## Positive-ion lipid profile of young male C57BL/6J mouse cerebral cortex (1 to 189 of 378)

Cerebral cortex was taken from 8-week-old male C57BL/6J mice, homogenised in isopropanol and analysed by reversed-phase liquid chromatography-mass spectrometry in positive ion mode. This mode mainly detects choline-containing phospholipids (PC, LPC, SM), neutral glycerolipids (TG, DG, MG), acylcarnitines and isoprenoid lipids such as coenzyme Q and dolichols.

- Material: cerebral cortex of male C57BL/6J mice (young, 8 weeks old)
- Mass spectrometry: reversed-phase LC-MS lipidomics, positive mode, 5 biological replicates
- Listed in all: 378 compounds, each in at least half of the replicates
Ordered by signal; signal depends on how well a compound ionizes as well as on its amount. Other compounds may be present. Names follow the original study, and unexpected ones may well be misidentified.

PC 36:1; SM 18:1;O2/24:1; PC 34:1; PC 38:6; PC 32:0; PC 38:4; PC 38:1; PC 34:0.
PC 36:4; PC 32:1; PC 42:1; PC 40:1; LPC 16:0; LPC 18:1; PC 40:6; PC 36:2.
PC 42:2; Cholesterol; SM 18:1;O2/18:1; SM 18:1;O2/24:0; PC 40:2; SM 18:1;O2/18:0; SM with a 16:1 acyl chain; PC 34:2.
LPC 18:0; PC 30:0; PC 38:2; SM 18:1;O2/22:0; PC 38:5; Coenzyme Q9; Coenzyme Q8 or PC O-34:1; PC 40:4.
PC O-34:0; LPC 20:4; SM 18:1;O2/16:0; TG 56:7; PC 40:7; PC 30:1; LPC 22:6; Coenzyme Q10.
SM 18:1;O2/14:0; PC 36:3; TG 54:6; TG 60:12; PC 38:3; SM with a 23:0 acyl chain; PC O-36:2; PC 42:10.
PC 37:1; PC 42:4; PC 44:12; PC 38:7; SM 18:1;O2/20:0; PC O-36:1; PC 40:8; PC 44:2.
PC 42:5; PC 35:1; PC 36:0; Coenzyme Q6 or LPC 24:0; SM with a 23:1 acyl chain; PC 44:1; CAR 16:0; SM with a 24:2 acyl chain.
TG 58:10; TG 60:10; PC 40:3; TG 52:2; PC O-32:0; TG 54:5; PC 34:3; TG 54:4.
TG 56:8; PC 42:3; LPC 16:1; DG 36:1; LPC 20:1; CAR 18:1; TG 50:1; PC 32:2.
PC 34:4; PC O-38:2; TG 56:5; TG 52:4; PC 36:5; LPC 18:2; PC 31:0; TG 52:3.
TG 58:9; CAR 18:2; SM with a 25:1 acyl chain; PC O-34:2; PC 38:0; SM 18:1;O2/22:1; CAR 14:0; CAR 18:0.
PC 32:3; PC 40:5; LPC 22:4; TG 50:2; PC O-36:0; TG 54:7; TG 58:7; PC 42:6.
PC 33:0; TG 56:6; TG 58:8; PC 40:9; DG 34:1; PC 42:7; PC 40:0; PC 33:1.
CAR 16:1; TG 54:3; MG 20:4; SM 18:1;O2/26:1; SM with a 21:0 acyl chain; PC 44:6; TG 62:13; LPC 22:0.
TG 60:11; DG 38:4; DG 38:3; TG 56:4; MG 18:0; PC 35:0; TG 60:9; LPC 20:2.
SM 22:0;O2; LPC 14:0; PC 38:8; TG 52:1; LPC 20:3; LPC 26:1; CAR 20:4; SM with a 18:2 acyl chain.
TG 54:2; DG 38:2; DG 38:1; SM with a 15:0 acyl chain; LPC 20:0; LPC 17:0; DG 40:4; LPC 24:1.
DG 42:1; DG 42:2; TG 48:1; PC 35:5; PC 44:7; TG 52:6; DG 40:2; TG 60:13.
LPC 25:0; SM with a 25:0 acyl chain; SM 18:0;O2; DG 36:2; DG 40:1; TG 50:3; TG 52:5; PC O-36:3.
PC 42:11; TG 58:6; PC 42:9; SM with a 21:2 acyl chain; PC O-38:4; DG O-36:2; LPC 22:1; CE 20:4.
Dolichol-18; MG 18:1; PC 37:0; SM with a 26:2 acyl chain; TG 58:11; SM with a 17:0 acyl chain; TG 56:9; PC 37:2.
SM with a 19:0 acyl chain; MG 22:6; DG O-40:5; DG 38:5; Dolichol-19; CAR 20:5; SM 20:0;O2; TG 58:12.
MG 16:0; PC 34:5; CAR 14:1; TG 64:16; CAR 20:1.

Phosphatidylcholines dominate the top of the list, led by PC 36:1, with PC 34:1 and the docosahexaenoate-rich PC 38:6 close behind, as expected for neural membranes. Sphingomyelin with a 24:1 (nervonoyl) chain ranks second, consistent with the myelin content of cortex. Signal intensity depends strongly on how well each lipid class ionizes, so poorly ionizing lipids such as cholesterol rank lower than their true abundance.